CBX5 (Chromobox 5), Chlorocebus sabaeus [A0A0D9QZG1]

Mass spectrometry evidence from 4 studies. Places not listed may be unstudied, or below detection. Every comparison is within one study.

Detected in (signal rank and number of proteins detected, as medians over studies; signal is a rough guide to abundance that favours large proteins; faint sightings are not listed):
COS-7 cells | #690 of 7900 (1 study)
Vero E6 cells | #1400 of 5100 (2 studies, 1400 to 1500)
Vero E6 cells (Chlorocebus sabaeus with Severe acute respiratory syndrome coronavirus 2) | #1600 of 4400 (3 studies, 1500 to 2200)